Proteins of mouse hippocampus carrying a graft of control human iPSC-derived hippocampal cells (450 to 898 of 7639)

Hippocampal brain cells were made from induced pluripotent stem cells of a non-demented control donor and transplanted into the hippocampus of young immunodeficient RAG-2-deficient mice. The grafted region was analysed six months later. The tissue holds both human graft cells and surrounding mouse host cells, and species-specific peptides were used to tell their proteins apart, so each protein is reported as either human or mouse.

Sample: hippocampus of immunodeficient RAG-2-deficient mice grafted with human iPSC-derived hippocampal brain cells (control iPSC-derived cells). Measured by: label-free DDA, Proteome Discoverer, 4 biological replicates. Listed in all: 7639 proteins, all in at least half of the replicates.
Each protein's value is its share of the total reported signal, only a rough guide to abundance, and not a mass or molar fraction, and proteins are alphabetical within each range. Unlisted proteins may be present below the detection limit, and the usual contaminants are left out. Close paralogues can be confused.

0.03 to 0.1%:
AKR1B1 – Aldo-keto reductase family 1 member B1 from Homo sapiens
ALDH6A1 – Methylmalonate-semialdehyde/malonate-semialdehyde dehydrogenase [acylating], mitochondrial from Homo sapiens
Arpc4 – Actin-related protein 2/3 complex subunit 4 from Mus musculus
ATP1B2 – Sodium/potassium-transporting ATPase subunit beta-2 from Homo sapiens
Atp2b2 – Plasma membrane calcium-transporting ATPase 2 from Mus musculus
ATP5F1C – ATP synthase F(1) complex subunit gamma, mitochondrial from Homo sapiens
Atp6v1a – V-type proton ATPase catalytic subunit A from Mus musculus
BDH1 – D-beta-hydroxybutyrate dehydrogenase, mitochondrial from Homo sapiens
BIN1 – Myc box-dependent-interacting protein 1 from Homo sapiens
CALR – Calreticulin from Homo sapiens
CASK – Peripheral plasma membrane protein CASK from Homo sapiens
CBR1 – Carbonyl reductase [NADPH] 1 from Homo sapiens
Cfl1 – Cofilin-1 from Mus musculus
CNN3 – Calponin-3 from Homo sapiens
COL1A2 – Collagen alpha-2(I) chain from Homo sapiens
CORO1C – Coronin-1C from Homo sapiens
Cox4i1 – Cytochrome c oxidase subunit 4 isoform 1, mitochondrial from Mus musculus
CXADR – Coxsackievirus and adenovirus receptor from Homo sapiens
Dctn1 – Dynactin subunit 1 from Mus musculus
FARSB – Phenylalanine--tRNA ligase beta subunit from Homo sapiens
FHL1 – Four and a half LIM domains protein 1 from Homo sapiens
H1-0 – Histone H1.0 from Homo sapiens
HNRNPA0 – Heterogeneous nuclear ribonucleoprotein A0 from Homo sapiens
HNRNPD – Heterogeneous nuclear ribonucleoprotein D0 from Homo sapiens
HYOU1 – Hypoxia up-regulated protein 1 from Homo sapiens
KHSRP – Far upstream element-binding protein 2 from Homo sapiens
MARCKSL1 – MARCKS-related protein from Homo sapiens
Mtco2 – Cytochrome c oxidase subunit 2 from Mus musculus
NAPG – Gamma-soluble NSF attachment protein from Homo sapiens
NCL – Nucleolin from Homo sapiens
Ndrg2 – Protein NDRG2 from Mus musculus
NDUFA9 – NADH dehydrogenase [ubiquinone] 1 alpha subcomplex subunit 9, mitochondrial from Homo sapiens
Nfasc – Neurofascin from Mus musculus
Nipsnap1 – Protein NipSnap homolog 1 from Mus musculus
Nptn – Neuroplastin from Mus musculus
OPCML – Opioid-binding protein/cell adhesion molecule from Homo sapiens
Otub1 – Ubiquitin thioesterase OTUB1 from Mus musculus
PAK3 – Serine/threonine-protein kinase PAK 3 from Homo sapiens
Pebp1 – Phosphatidylethanolamine-binding protein 1 from Mus musculus
PFN2 – Profilin-2 from Homo sapiens
PPIB – Peptidyl-prolyl cis-trans isomerase B from Homo sapiens
PPM1E – Protein phosphatase 1E from Homo sapiens
Prkcb – Protein kinase C beta type from Mus musculus
PRKDC – DNA-dependent protein kinase catalytic subunit from Homo sapiens
PSAT1 – Phosphoserine aminotransferase from Homo sapiens
PSMD2 – 26S proteasome non-ATPase regulatory subunit 2 from Homo sapiens
Rap1b – Ras-related protein Rap-1b from Mus musculus
RPS2 – Small ribosomal subunit protein uS5 from Homo sapiens
RPS3 – Small ribosomal subunit protein uS3 from Homo sapiens
Rps9 – Small ribosomal subunit protein uS4 from Mus musculus
Rtn3 – Reticulon-3 from Mus musculus
SKIC3 – Superkiller complex protein 3 from Homo sapiens
Slc12a5 – Solute carrier family 12 member 5 from Mus musculus
ST13 – Hsc70-interacting protein from Homo sapiens
Suclg1 – Succinate--CoA ligase [ADP/GDP-forming] subunit alpha, mitochondrial from Mus musculus
Syp – Synaptophysin from Mus musculus
THY1 – Thy-1 membrane glycoprotein from Homo sapiens
TMOD2 – Tropomodulin-2 from Homo sapiens
TRIM2 – Tripartite motif-containing protein 2 from Homo sapiens
USP9X – Ubiquitin carboxyl-terminal hydrolase 9X from Homo sapiens
VAPA – Vesicle-associated membrane protein-associated protein A from Homo sapiens

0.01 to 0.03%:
Aak1 – AP2-associated protein kinase 1 from Mus musculus
Abat – 4-aminobutyrate aminotransferase, mitochondrial from Mus musculus
ABHD10 – Palmitoyl-protein thioesterase ABHD10, mitochondrial from Homo sapiens
Abi1 – Abl interactor 1 from Mus musculus
Abr – Active breakpoint cluster region-related protein from Mus musculus
Acat1 – Acetyl-CoA acetyltransferase, mitochondrial from Mus musculus
ACAT2 – Acetyl-CoA acetyltransferase, cytosolic from Homo sapiens
Acsl1 – Long-chain-fatty-acid--CoA ligase 1 from Mus musculus
ADD3 – Gamma-adducin from Homo sapiens
ADH5 – Alcohol dehydrogenase class-3 from Homo sapiens
AGK – Acylglycerol kinase, mitochondrial from Homo sapiens
AGL – Glycogen debranching enzyme from Homo sapiens
AHNAK – Neuroblast differentiation-associated protein AHNAK from Homo sapiens
Ahsa1 – Activator of 90 kDa heat shock protein ATPase homolog 1 from Mus musculus
Ak1 – Adenylate kinase isoenzyme 1 from Mus musculus
AK5 – Adenylate kinase isoenzyme 5 from Homo sapiens
AKR1A1 – Aldo-keto reductase family 1 member A1 from Homo sapiens
ALDH7A1 – Alpha-aminoadipic semialdehyde dehydrogenase from Homo sapiens
ALDH9A1 – 4-trimethylaminobutyraldehyde dehydrogenase from Homo sapiens
Aldoc – Fructose-bisphosphate aldolase C from Mus musculus
Ap1b1 – AP-1 complex subunit beta-1 from Mus musculus
Ap3b2 – AP-3 complex subunit beta-2 from Mus musculus
AP3D1 – AP-3 complex subunit delta-1 from Homo sapiens
APEX1 – DNA repair nuclease/redox regulator APEX1 from Homo sapiens
APP – Amyloid-beta precursor protein from Homo sapiens
ARHGDIA – Rho GDP-dissociation inhibitor 1 from Homo sapiens
ARL8A – ADP-ribosylation factor-like protein 8A from Homo sapiens
ATAT1 – Alpha-tubulin N-acetyltransferase 1 from Homo sapiens
ATIC – Bifunctional purine biosynthesis protein ATIC from Homo sapiens
ATP1A2 – Sodium/potassium-transporting ATPase subunit alpha-2 from Homo sapiens
Atp5f1b – ATP synthase F(1) complex catalytic subunit beta, mitochondrial from Mus musculus
ATP5F1D – ATP synthase F(1) complex subunit delta, mitochondrial from Homo sapiens
Atp5f1e – ATP synthase F(1) complex subunit epsilon, mitochondrial from Mus musculus
ATP5ME – ATP synthase F(0) complex subunit e, mitochondrial from Homo sapiens
ATP5MF – ATP synthase F(0) complex subunit f, mitochondrial from Homo sapiens
ATP5MG – ATP synthase F(0) complex subunit g, mitochondrial from Homo sapiens
Atp5pb – ATP synthase peripheral stalk subunit b, mitochondrial from Mus musculus
Atp6v0d1 – V-type proton ATPase subunit d 1 from Mus musculus
Atp6v1d – V-type proton ATPase subunit D from Mus musculus
Bcan – Brevican core protein from Mus musculus
BCAT1 – Branched-chain-amino-acid aminotransferase, cytosolic from Homo sapiens
BSG – Basigin from Homo sapiens
Bsn – Protein bassoon from Mus musculus
Ca2 – Carbonic anhydrase 2 from Mus musculus
CA2 – Carbonic anhydrase 2 from Homo sapiens
CACNA2D1 – Voltage-dependent calcium channel subunit alpha-2/delta-1 from Homo sapiens
Cacng8 – Voltage-dependent calcium channel gamma-8 subunit from Mus musculus
Cadm2 – Cell adhesion molecule 2 from Mus musculus
CADM3 – Cell adhesion molecule 3 from Homo sapiens
CALU – Calumenin from Homo sapiens
CAP2 – Adenylyl cyclase-associated protein 2 from Homo sapiens
Cbr1 – Carbonyl reductase [NADPH] 1 from Mus musculus
Cbr3 – Carbonyl reductase [NADPH] 3 from Mus musculus
CEND1 – Cell cycle exit and neuronal differentiation protein 1 from Homo sapiens
CEP170 – Centrosomal protein of 170 kDa from Homo sapiens
CISD1 – CDGSH iron-sulfur domain-containing protein 1 from Homo sapiens
CKAP5 – Cytoskeleton-associated protein 5 from Homo sapiens
CKMT1A – Creatine kinase U-type, mitochondrial from Homo sapiens
Cldn11 – Claudin-11 from Mus musculus
CLIP2 – CAP-Gly domain-containing linker protein 2 from Homo sapiens
Clta – Clathrin light chain A from Mus musculus
Clu – Clusterin from Mus musculus
CNDP2 – Cytosolic non-specific dipeptidase from Homo sapiens
CNP – 2',3'-cyclic-nucleotide 3'-phosphodiesterase from Homo sapiens
CNRIP1 – CB1 cannabinoid receptor-interacting protein 1 from Homo sapiens
CNTNAP1 – Contactin-associated protein 1 from Homo sapiens
COL1A1 – Collagen alpha-1(I) chain from Homo sapiens
COPA – Coatomer subunit alpha from Homo sapiens
COPG1 – Coatomer subunit gamma-1 from Homo sapiens
COTL1 – Coactosin-like protein from Homo sapiens
COX5A – Cytochrome c oxidase subunit 5A, mitochondrial from Homo sapiens
COX5B – Cytochrome c oxidase subunit 5B, mitochondrial from Homo sapiens
Cox6a1 – Cytochrome c oxidase subunit 6A1, mitochondrial from Mus musculus
Cox6c – Cytochrome c oxidase subunit 6C from Mus musculus
CPE – Carboxypeptidase E from Homo sapiens
CRIP2 – Cysteine-rich protein 2 from Homo sapiens
CRYM – Ketimine reductase mu-crystallin from Homo sapiens
CSE1L – Exportin-2 from Homo sapiens
Csnk2a1 – Casein kinase II subunit alpha from Mus musculus
CSRP1 – Cysteine and glycine-rich protein 1 from Homo sapiens
CTBP1 – C-terminal-binding protein 1 from Homo sapiens
CTSD – Cathepsin D from Homo sapiens
CTTN – Src substrate cortactin from Homo sapiens
Cyb5r3 – NADH-cytochrome b5 reductase 3 from Mus musculus
Cycs – Cytochrome c, somatic from Mus musculus
Cyrib – CYFIP-related Rac1 interactor B from Mus musculus
DARS1 – Aspartate--tRNA ligase, cytoplasmic from Homo sapiens
DCLK2 – Serine/threonine-protein kinase DCLK2 from Homo sapiens
DCTN1 – Dynactin subunit 1 from Homo sapiens
DCTN2 – Dynactin subunit 2 from Homo sapiens
DDAH2 – Putative hydrolase DDAH2 from Homo sapiens
DDB1 – DNA damage-binding protein 1 from Homo sapiens
DDX1 – ATP-dependent RNA helicase DDX1 from Homo sapiens
Ddx39b – Spliceosome RNA helicase Ddx39b from Mus musculus
DDX3X – ATP-dependent RNA helicase DDX3X from Homo sapiens
Ddx46 – Probable ATP-dependent RNA helicase DDX46 from Mus musculus
DLD – Dihydrolipoyl dehydrogenase, mitochondrial from Homo sapiens
Dlg2 – Disks large homolog 2 from Mus musculus
Dlg3 – Disks large homolog 3 from Mus musculus
DLG4 – Disks large homolog 4 from Homo sapiens
DLST – Dihydrolipoyllysine-residue succinyltransferase component of 2-oxoglutarate dehydrogenase complex, mitochondrial from Homo sapiens
Dmxl2 – DmX-like protein 2 from Mus musculus
DNAJA1 – DnaJ homolog subfamily A member 1 from Homo sapiens
DNAJA2 – DnaJ homolog subfamily A member 2 from Homo sapiens
Dnajc5 – DnaJ homolog subfamily C member 5 from Mus musculus
DNAJC6 – Auxilin from Homo sapiens
DYNC1I1 – Cytoplasmic dynein 1 intermediate chain 1 from Homo sapiens
DYNC1LI1 – Cytoplasmic dynein 1 light intermediate chain 1 from Homo sapiens
DYNC1LI2 – Cytoplasmic dynein 1 light intermediate chain 2 from Homo sapiens
EEF1B2 – Elongation factor 1-beta from Homo sapiens
EFHD2 – EF-hand domain-containing protein D2 from Homo sapiens
Ehd3 – EH domain-containing protein 3 from Mus musculus
EIF2S1 – Eukaryotic translation initiation factor 2 subunit 1 from Homo sapiens
EIF3A – Eukaryotic translation initiation factor 3 subunit A from Homo sapiens
EIF5B – Eukaryotic translation initiation factor 5B from Homo sapiens
Elmo2 – Engulfment and cell motility protein 2 from Mus musculus
EPB41L3 – Band 4.1-like protein 3 from Homo sapiens
EPRS1 – Bifunctional glutamate/proline--tRNA ligase from Homo sapiens
ESD – S-formylglutathione hydrolase from Homo sapiens
ETFA – Electron transfer flavoprotein subunit alpha, mitochondrial from Homo sapiens
ETFB – Electron transfer flavoprotein subunit beta from Homo sapiens
FARSA – Phenylalanine--tRNA ligase alpha subunit from Homo sapiens
Fasn – Fatty acid synthase from Mus musculus
FKBP1A – Peptidyl-prolyl cis-trans isomerase FKBP1A from Homo sapiens
FKBP3 – Peptidyl-prolyl cis-trans isomerase FKBP3 from Homo sapiens
FKBP4 – Peptidyl-prolyl cis-trans isomerase FKBP4 from Homo sapiens
FLNA – Filamin-A from Homo sapiens
Gabarapl2 – Gamma-aminobutyric acid receptor-associated protein-like 2 from Mus musculus
GARS1 – Glycine--tRNA ligase from Homo sapiens
Gatd3 – Glutamine amidotransferase-like class 1 domain-containing protein 3, mitochondrial from Mus musculus
GATD3B – Glutamine amidotransferase-like class 1 domain-containing protein 3B, mitochondrial from Homo sapiens
GDAP1 – Ganglioside-induced differentiation-associated protein 1 from Homo sapiens
GET3 – ATPase GET3 from Homo sapiens
GIT1 – ARF GTPase-activating protein GIT1 from Homo sapiens
Glo1 – Lactoylglutathione lyase from Mus musculus
GLOD4 – Glyoxalase domain-containing protein 4 from Homo sapiens
GMFB – Glia maturation factor beta from Homo sapiens
Gnai1 – Guanine nucleotide-binding protein G(i) subunit alpha-1 from Mus musculus
Gnao1 – Guanine nucleotide-binding protein G(o) subunit alpha from Mus musculus
GNAZ – Guanine nucleotide-binding protein G(z) subunit alpha from Homo sapiens
GNB4 – Guanine nucleotide-binding protein subunit beta-4 from Homo sapiens
GPM6A – Neuronal membrane glycoprotein M6-a from Homo sapiens
GRIA1 – Glutamate receptor 1 from Homo sapiens
GSK3B – Glycogen synthase kinase-3 beta from Homo sapiens
GSR – Glutathione reductase, mitochondrial from Homo sapiens
GSTO1 – Glutathione S-transferase omega-1 from Homo sapiens
H2BC21 – Histone H2B type 2-E from Homo sapiens
H3-7 – Histone H3-7 from Homo sapiens
H3c2 – Histone H3.2 from Mus musculus
HACD3 – Very-long-chain (3R)-3-hydroxyacyl-CoA dehydratase 3 from Homo sapiens
HADH – Hydroxyacyl-coenzyme A dehydrogenase, mitochondrial from Homo sapiens
HADHB – Trifunctional enzyme subunit beta, mitochondrial from Homo sapiens
HDGF – Hepatoma-derived growth factor from Homo sapiens
HGS – Hepatocyte growth factor-regulated tyrosine kinase substrate from Homo sapiens
HNRNPDL – Heterogeneous nuclear ribonucleoprotein D-like from Homo sapiens
HP1BP3 – Heterochromatin protein 1-binding protein 3 from Homo sapiens
Hras – GTPase HRas from Mus musculus
Hsp90aa1 – Heat shock protein HSP 90-alpha from Mus musculus
Hspa4l – Heat shock 70 kDa protein 4L from Mus musculus
IARS1 – Isoleucine--tRNA ligase, cytoplasmic from Homo sapiens
Idh1 – Isocitrate dehydrogenase [NADP] cytoplasmic from Mus musculus
Ilf2 – Interleukin enhancer-binding factor 2 from Mus musculus
IMMT – MICOS complex subunit MIC60 from Homo sapiens
Ina – Alpha-internexin from Mus musculus
IRGQ – Immunity-related GTPase family Q protein from Homo sapiens
KBTBD11 – Kelch repeat and BTB domain-containing protein 11 from Homo sapiens
KIF21A – Kinesin-like protein KIF21A from Homo sapiens
KIF2A – Kinesin-like protein KIF2A from Homo sapiens
LANCL1 – Glutathione S-transferase LANCL1 from Homo sapiens
LANCL2 – LanC-like protein 2 from Homo sapiens
Ldhb – L-lactate dehydrogenase B chain from Mus musculus
LETM1 – Mitochondrial proton/calcium exchanger protein from Homo sapiens
LIN7A – Protein lin-7 homolog A from Homo sapiens
LMCD1 – LIM and cysteine-rich domains protein 1 from Homo sapiens
LMNA – Prelamin-A/C from Homo sapiens
LMNB1 – Lamin-B1 from Homo sapiens
LMNB2 – Lamin-B2 from Homo sapiens
LONP1 – Lon protease homolog, mitochondrial from Homo sapiens
LRP1 – Prolow-density lipoprotein receptor-related protein 1 from Homo sapiens
LY6H – Lymphocyte antigen 6H from Homo sapiens
MACROH2A1 – Core histone macro-H2A.1 from Homo sapiens
MAOA – Amine oxidase [flavin-containing] A from Homo sapiens
Map1b – Microtubule-associated protein 1B from Mus musculus
Map1lc3a – Microtubule-associated protein 1 light chain 3 alpha from Mus musculus
Map4 – Microtubule-associated protein 4 from Mus musculus
MAP4 – Microtubule-associated protein 4 from Homo sapiens
Map6 – Microtubule-associated protein 6 from Mus musculus
Mapre1 – Microtubule-associated protein RP/EB family member 1 from Mus musculus
MAPRE2 – Microtubule-associated protein RP/EB family member 2 from Homo sapiens
MAPRE3 – Microtubule-associated protein RP/EB family member 3 from Homo sapiens
Mblac2 – Acyl-coenzyme A thioesterase MBLAC2 from Mus musculus
ME2 – NAD-dependent malic enzyme, mitochondrial from Homo sapiens
Mgst3 – Glutathione S-transferase 3, mitochondrial from Mus musculus
MIF – Macrophage migration inhibitory factor from Homo sapiens
MTCH2 – Mitochondrial carrier homolog 2 from Homo sapiens
MTCL3 – Microtubule cross-linking factor 3 from Homo sapiens
MTHFD1 – C-1-tetrahydrofolate synthase, cytoplasmic from Homo sapiens
Myl12b – Myosin regulatory light chain 12B from Mus musculus
Myl6 – Myosin light polypeptide 6 from Mus musculus
NAPA – Alpha-soluble NSF attachment protein from Homo sapiens
NBEA – Neurobeachin from Homo sapiens
Ncan – Neurocan core protein from Mus musculus
NDRG2 – Protein NDRG2 from Homo sapiens
NDUFA10 – NADH dehydrogenase [ubiquinone] 1 alpha subcomplex subunit 10, mitochondrial from Homo sapiens
NDUFA13 – NADH dehydrogenase [ubiquinone] 1 alpha subcomplex subunit 13 from Homo sapiens
NDUFA4 – Cytochrome c oxidase subunit NDUFA4 from Homo sapiens
Ndufs2 – NADH dehydrogenase [ubiquinone] iron-sulfur protein 2, mitochondrial from Mus musculus
NDUFS2 – NADH dehydrogenase [ubiquinone] iron-sulfur protein 2, mitochondrial from Homo sapiens
NDUFS8 – NADH dehydrogenase [ubiquinone] iron-sulfur protein 8, mitochondrial from Homo sapiens
NDUFV2 – NADH dehydrogenase [ubiquinone] flavoprotein 2, mitochondrial from Homo sapiens
Nefh – Neurofilament heavy polypeptide from Mus musculus
NIPSNAP1 – Protein NipSnap homolog 1 from Homo sapiens
NIPSNAP2 – Protein NipSnap homolog 2 from Homo sapiens
Nme1 – Nucleoside diphosphate kinase A from Mus musculus
NONO – Non-POU domain-containing octamer-binding protein from Homo sapiens
NOVA2 – RNA-binding protein Nova-2 from Homo sapiens
NRP1 – Neuropilin-1 from Homo sapiens
NRXN1 – Neurexin-1 from Homo sapiens
NTM – Neurotrimin from Homo sapiens
NTRK3 – NT-3 growth factor receptor from Homo sapiens
OAT – Ornithine aminotransferase, mitochondrial from Homo sapiens
Ola1 – Obg-like ATPase 1 from Mus musculus
Oxr1 – Oxidation resistance protein 1 from Mus musculus
P4HB – Protein disulfide-isomerase from Homo sapiens
PA2G4 – Proliferation-associated protein 2G4 from Homo sapiens
PABPC1 – Polyadenylate-binding protein 1 from Homo sapiens
PAFAH1B2 – Platelet-activating factor acetylhydrolase IB subunit alpha2 from Homo sapiens
PAFAH1B3 – Platelet-activating factor acetylhydrolase IB subunit alpha1 from Homo sapiens
PALM – Paralemmin-1 from Homo sapiens
PC – Pyruvate carboxylase, mitochondrial from Homo sapiens
Pcbp2 – Poly(rC)-binding protein 2 from Mus musculus
PCDH1 – Protocadherin-1 from Homo sapiens
Pclo – Protein piccolo from Mus musculus
PDIA4 – Protein disulfide-isomerase A4 from Homo sapiens
PDIA6 – Protein disulfide-isomerase A6 from Homo sapiens
PDXK – Pyridoxal kinase from Homo sapiens
PDXP – Chronophin from Homo sapiens
PEA15 – Astrocytic phosphoprotein PEA-15 from Homo sapiens
Pfkl – ATP-dependent 6-phosphofructokinase, liver type from Mus musculus
PGRMC1 – Membrane-associated progesterone receptor component 1 from Homo sapiens
PHF24 – PHD finger protein 24 from Homo sapiens
Phyhipl – Phytanoyl-CoA hydroxylase-interacting protein-like from Mus musculus
PIN1 – Peptidyl-prolyl cis-trans isomerase NIMA-interacting 1 from Homo sapiens
PITPNA – Phosphatidylinositol transfer protein alpha isoform from Homo sapiens
Plcb1 – 1-phosphatidylinositol 4,5-bisphosphate phosphodiesterase beta-1 from Mus musculus
PLXNA2 – Plexin-A2 from Homo sapiens
PPFIA2 – Liprin-alpha-2 from Homo sapiens
PPFIA3 – Liprin-alpha-3 from Homo sapiens
Ppm1a – Protein phosphatase 1A from Mus musculus
PPP1R9B – Neurabin-2 from Homo sapiens
Ppp2r2a – Serine/threonine-protein phosphatase 2A 55 kDa regulatory subunit B alpha isoform from Mus musculus
PPP2R5D – Serine/threonine-protein phosphatase 2A 56 kDa regulatory subunit delta isoform from Homo sapiens
Ppp5c – Serine/threonine-protein phosphatase 5 from Mus musculus
Prdx1 – Peroxiredoxin-1 from Mus musculus
Prdx6 – Peroxiredoxin-6 from Mus musculus
PRKAR2A – cAMP-dependent protein kinase type II-alpha regulatory subunit from Homo sapiens
PRKCA – Protein kinase C alpha type from Homo sapiens
Prps1 – Ribose-phosphate pyrophosphokinase 1 from Mus musculus
PSD3 – PH and SEC7 domain-containing protein 3 from Homo sapiens
PSMA1 – Proteasome subunit alpha type-1 from Homo sapiens
PSMA7 – Proteasome subunit alpha type-7 from Homo sapiens
PSMB1 – Proteasome subunit beta type-1 from Homo sapiens
Psmb2 – Proteasome subunit beta type-2 from Mus musculus
PSMB5 – Proteasome subunit beta type-5 from Homo sapiens
Psmc1 – 26S proteasome regulatory subunit 4 from Mus musculus
PSMC2 – 26S proteasome regulatory subunit 7 from Homo sapiens
Psmc3 – 26S proteasome regulatory subunit 6A from Mus musculus
PSMC4 – 26S proteasome regulatory subunit 6B from Homo sapiens
Psmc5 – 26S proteasome regulatory subunit 8 from Mus musculus
Psmc6 – 26S proteasome regulatory subunit 10B from Mus musculus
PSMD1 – 26S proteasome non-ATPase regulatory subunit 1 from Homo sapiens
PSMD13 – 26S proteasome non-ATPase regulatory subunit 13 from Homo sapiens
PTGES3 – Prostaglandin E synthase 3 from Homo sapiens
PTPA – Serine/threonine-protein phosphatase 2A activator from Homo sapiens
PTPN11 – Tyrosine-protein phosphatase non-receptor type 11 from Homo sapiens
PTPRS – Receptor-type tyrosine-protein phosphatase S from Homo sapiens
Pura – Transcriptional activator protein Pur-alpha from Mus musculus
Pzp – Pregnancy zone protein from Mus musculus
Qdpr – Dihydropteridine reductase from Mus musculus
RAB18 – Ras-related protein Rab-18 from Homo sapiens
Rab5c – Ras-related protein Rab-5C from Mus musculus
Rab6a – Ras-related protein Rab-6A from Mus musculus
Rack1 – Small ribosomal subunit protein RACK1 from Mus musculus
RAD23B – UV excision repair protein RAD23 homolog B from Homo sapiens
RBMX – RNA-binding motif protein, X chromosome from Homo sapiens
REEP5 – Receptor expression-enhancing protein 5 from Homo sapiens
Rhob – Rho-related GTP-binding protein RhoB from Mus musculus
RIMS1 – Regulating synaptic membrane exocytosis protein 1 from Homo sapiens
RNH1 – Ribonuclease inhibitor from Homo sapiens
RPL10A – Large ribosomal subunit protein uL1 from Homo sapiens
RPL12 – Large ribosomal subunit protein uL11 from Homo sapiens
Rpl15 – Large ribosomal subunit protein eL15 from Mus musculus
RPL3 – Large ribosomal subunit protein uL3 from Homo sapiens
RPL4 – Large ribosomal subunit protein uL4 from Homo sapiens
Rpl5 – Large ribosomal subunit protein uL18 from Mus musculus
RPL6 – Large ribosomal subunit protein eL6 from Homo sapiens
Rpl7 – Large ribosomal subunit protein uL30 from Mus musculus
Rpl7a – Large ribosomal subunit protein eL8 from Mus musculus
Rpl8 – Large ribosomal subunit protein uL2 from Mus musculus
RPLP0 – Large ribosomal subunit protein uL10 from Homo sapiens
RPN1 – Dolichyl-diphosphooligosaccharide--protein glycosyltransferase subunit 1 from Homo sapiens
Rps11 – Small ribosomal subunit protein uS17 from Mus musculus
Rps13 – Small ribosomal subunit protein uS15 from Mus musculus
Rps16 – Small ribosomal subunit protein uS9 from Mus musculus
Rps17 – Small ribosomal subunit protein eS17 from Mus musculus
Rps18 – Small ribosomal subunit protein uS13 from Mus musculus
RPS19 – Small ribosomal subunit protein eS19 from Homo sapiens
RPS3A – Small ribosomal subunit protein eS1 from Homo sapiens
RPS5 – Small ribosomal subunit protein uS7 from Homo sapiens
Rps6 – Small ribosomal subunit protein eS6 from Mus musculus
Rps8 – Small ribosomal subunit protein eS8 from Mus musculus
RPSA – Small ribosomal subunit protein uS2 from Homo sapiens
Rtcb – RNA-splicing ligase RtcB homolog from Mus musculus
SARS1 – Serine--tRNA ligase, cytoplasmic from Homo sapiens
SDHA – Succinate dehydrogenase [ubiquinone] flavoprotein subunit, mitochondrial from Homo sapiens
SEPTIN6 – Septin-6 from Homo sapiens
SEPTIN8 – Septin-8 from Homo sapiens
SEPTIN9 – Septin-9 from Homo sapiens
Serpina1a – Alpha-1-antitrypsin 1-1 from Mus musculus
Serpina3k – Serine protease inhibitor A3K from Mus musculus
SET – Protein SET from Homo sapiens
SH3BGRL – Adapter SH3BGRL from Homo sapiens
SH3BGRL3 – SH3 domain-binding glutamic acid-rich-like protein 3 from Homo sapiens
SH3GL1 – Endophilin-A2 from Homo sapiens
Sh3glb2 – Endophilin-B2 from Mus musculus
SIRPA – Tyrosine-protein phosphatase non-receptor type substrate 1 from Homo sapiens
Sirt2 – NAD-dependent protein deacetylase sirtuin-2 from Mus musculus
Slc17a7 – Vesicular glutamate transporter 1 from Mus musculus
Slc1a3 – Excitatory amino acid transporter 1 from Mus musculus
SLC25A3 – Solute carrier family 25 member 3 from Homo sapiens
SLC25A4 – ADP/ATP translocase 1 from Homo sapiens
Slc3a2 – Amino acid transporter heavy chain SLC3A2 from Mus musculus
SLC4A4 – Electrogenic sodium bicarbonate cotransporter 1 from Homo sapiens
Slc8a2 – Sodium/calcium exchanger 2 from Mus musculus
SNCA – Alpha-synuclein from Homo sapiens
SNCB – Beta-synuclein from Homo sapiens
SND1 – Staphylococcal nuclease domain-containing protein 1 from Homo sapiens
Sptbn1 – Spectrin beta chain, non-erythrocytic 1 from Mus musculus
SRGAP2 – SLIT-ROBO Rho GTPase-activating protein 2 from Homo sapiens
SRI – Sorcin from Homo sapiens
Srsf1 – Serine/arginine-rich splicing factor 1 from Mus musculus
SSB – Lupus La protein from Homo sapiens
SSBP1 – Single-stranded DNA-binding protein, mitochondrial from Homo sapiens
STRAP – Serine-threonine kinase receptor-associated protein from Homo sapiens
STX12 – Syntaxin-12 from Homo sapiens
SUGT1 – Protein SGT1 homolog from Homo sapiens
Sv2b – Synaptic vesicle glycoprotein 2B from Mus musculus
SYNCRIP – Heterogeneous nuclear ribonucleoprotein Q from Homo sapiens
Syngap1 – Ras/Rap GTPase-activating protein SynGAP from Mus musculus
SYP – Synaptophysin from Homo sapiens
TAGLN2 – Transgelin-2 from Homo sapiens
TALDO1 – Transaldolase from Homo sapiens
TARS1 – Threonine--tRNA ligase 1, cytoplasmic from Homo sapiens
TBCB – Tubulin-folding cofactor B from Homo sapiens
Tkt – Transketolase from Mus musculus
TMEM43 – Transmembrane protein 43 from Homo sapiens
Tnr – Tenascin-R from Mus musculus
Tpi1 – Triosephosphate isomerase from Mus musculus
TPM4 – Tropomyosin alpha-4 chain from Homo sapiens
Tppp – Tubulin polymerization-promoting protein from Mus musculus
TPT1 – Translationally-controlled tumor protein from Homo sapiens
TRAP1 – Heat shock protein 75 kDa, mitochondrial from Homo sapiens
TXNL1 – Thioredoxin-like protein 1 from Homo sapiens
U2af2 – Splicing factor U2AF 65 kDa subunit from Mus musculus
Uba1 – Ubiquitin-like modifier-activating enzyme 1 from Mus musculus
Ube2l3 – Ubiquitin-conjugating enzyme E2 L3 from Mus musculus
UBE2V1 – Ubiquitin-conjugating enzyme E2 variant 1 from Homo sapiens
UGP2 – UTP--glucose-1-phosphate uridylyltransferase from Homo sapiens
UQCRB – Cytochrome b-c1 complex subunit 7 from Homo sapiens
Uqcrc1 – Cytochrome b-c1 complex subunit 1, mitochondrial from Mus musculus
Uqcrfs1 – Cytochrome b-c1 complex subunit Rieske, mitochondrial from Mus musculus
UQCRFS1 – Cytochrome b-c1 complex subunit Rieske, mitochondrial from Homo sapiens
USP14 – Ubiquitin carboxyl-terminal hydrolase 14 from Homo sapiens
Vamp1 – Vesicle-associated membrane protein 1 from Mus musculus
Vamp2 – Vesicle-associated membrane protein 2 from Mus musculus
VAPB – Vesicle-associated membrane protein-associated protein B/C from Homo sapiens
VAT1L – Synaptic vesicle membrane protein VAT-1 homolog-like from Homo sapiens
VCL – Vinculin from Homo sapiens
Vim – Vimentin from Mus musculus
WDR44 – WD repeat-containing protein 44 from Homo sapiens
WDR47 – WD repeat-containing protein 47 from Homo sapiens
Wdr7 – WD repeat-containing protein 7 from Mus musculus
XPNPEP1 – Xaa-Pro aminopeptidase 1 from Homo sapiens
XPO1 – Exportin-1 from Homo sapiens
XRCC5 – X-ray repair cross-complementing protein 5 from Homo sapiens
XRCC6 – X-ray repair cross-complementing protein 6 from Homo sapiens
YARS1 – Tyrosine--tRNA ligase, cytoplasmic from Homo sapiens
YBX1 – Y-box-binding protein 1 from Homo sapiens